Title: Nucleolar protein 6 (NOP6), Saccharomyces cerevisiae

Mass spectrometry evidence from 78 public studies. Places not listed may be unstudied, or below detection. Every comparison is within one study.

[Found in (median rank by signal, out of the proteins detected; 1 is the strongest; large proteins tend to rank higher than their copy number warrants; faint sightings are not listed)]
cultured cells; #1300 of 3300 (67 studies, middle half 970 to 1500)

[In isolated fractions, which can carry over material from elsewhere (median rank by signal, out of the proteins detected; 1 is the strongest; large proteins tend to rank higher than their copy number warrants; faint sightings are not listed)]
cultured cells, nucleus; #530 of 3400 (2 studies, 430 to 620)
cultured cells, 78,000 g pellet; #490 of 2800 (1 study)
cultured cells, 24,000 g pellet; #660 of 3400 (1 study)
cultured cells, chromatin; #830 of 4300 (2 studies, 500 to 1200)
cultured cells, crude membranes; #740 of 3500 (1 study)
cultured cells, 12,000 g pellet; #960 of 3600 (1 study)

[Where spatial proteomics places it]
nucleus; yeast cells

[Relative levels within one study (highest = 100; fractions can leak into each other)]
fractions of cultured cells: 50 kDa filter retentate 100, 30 kDa filter retentate 81, 100 kDa filter retentate 39
fractions of cultured cells: 78,000 g pellet 100, 24,000 g pellet 79, 12,000 g pellet 56, 1,000 g pellet 48, down to cytosol 33

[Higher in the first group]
42 °C for 30 min then recovery at 25 °C vs 25 °C — soluble fraction of Saccharomyces cerevisiae cultures — 1.6× (n=3)
0.45 mM H2O2 (15 min) vs untreated, monosome fraction — sucrose gradient fractions of formaldehyde-crosslinked cytoplasmic extracts from Saccharomyces cerevisiae BY4741 cells — 5.1× (n=4)
10 mM 3-AT (15 min) vs untreated, monosome fraction — sucrose gradient fractions of formaldehyde-crosslinked cytoplasmic extracts from Saccharomyces cerevisiae BY4741 cells — 5.3× (n=4)
2 h recovery vs YPE growth, wild type — Saccharomyces cerevisiae cells — 1.7× (n=3)

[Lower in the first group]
tunicamycin (4 h) vs untreated — wild-type Saccharomyces cerevisiae cells grown in SCD medium — 2.2× (n=4)
tunicamycin (4 h) vs untreated, in rpn4 deletion cells — wild-type Saccharomyces cerevisiae cells grown in SCD medium — 1.7× (n=4)
Zeocin vs untreated, in wild-type cells — chromatin fraction of alpha-factor G1-arrested Saccharomyces cerevisiae cells — 1.4× (n=3)
42 °C for 60 min vs 25 °C, Hsf1-depleted Msn2/4-deleted cells — Saccharomyces cerevisiae cells — 2.2× (n=3)
37 °C for 60 min vs 25 °C, Hsf1-depleted Msn2/4-deleted cells — Saccharomyces cerevisiae cells — 2× (n=3)
42 °C for 30 min vs 25 °C, Hsf1-depleted Msn2/4-deleted cells — Saccharomyces cerevisiae anchor-away strain cells — 1.9× (n=3)
desiccated and rehydrated soluble fraction vs total lysate — clarified lysate of Saccharomyces cerevisiae BY4742 cells from log-phase culture — 1.7× (n=3)
ethanol vs glucose as carbon source, wild type — Saccharomyces cerevisiae cells — 2.1× (n=4)
strain YSy764 vs wild-type BY4741, both in SCG medium — Saccharomyces cerevisiae cells — 1.7× (n=3)

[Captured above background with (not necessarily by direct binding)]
Nhp2-myc pull-down vs control pull-down — anti-myc immunoprecipitates from Saccharomyces cerevisiae cells — quantified only in Nhp2-myc IP (n=3)
eIF2A-TAP pull-down vs total lysate input — Saccharomyces cerevisiae eIF2A-TAP strain with catalytic-dead Xrn1 (D206A), grown in YPGlu medium — 3.1× (n=6)
Prp43-TAP pull-down vs untagged control pull-down — TAP pull-downs from Saccharomyces cerevisiae BY4741 cells grown in YPD — 3.2× (n=4)

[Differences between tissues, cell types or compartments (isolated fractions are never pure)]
pellet vs supernatant fraction, unstressed — high-speed sedimentation fractions of cross-linked lysate of Saccharomyces cerevisiae cells expressing Myc-tagged Tpk3 — 7.5× higher (n=3)
Elo3-isolated ER membranes vs whole cell lysate — Saccharomyces cerevisiae cells expressing Elo3 bait grown in SCD complete medium — 2.2× lower (n=3)
Rtn1-isolated ER membranes vs whole cell lysate — Saccharomyces cerevisiae cells expressing Rtn1 bait grown in SCD complete medium — 2× lower (n=3)

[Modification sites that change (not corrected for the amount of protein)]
S45 phosphorylation (Q07623): 8 days of starvation vs exponential growth, both untreated — Saccharomyces cerevisiae cells grown in SD medium — 4.7× higher (n=3)
S45 phosphorylation (Q07623): heat shock vs exponential growth, both untreated — Saccharomyces cerevisiae cells grown in SD medium — quantified only in exponential untreated (n=3)
S45 phosphorylation (Q07623): nitrogen starvation vs exponential growth, wild type — Saccharomyces cerevisiae wild-type cells grown in synthetic dextrose complete medium — 3.1× higher (n=6)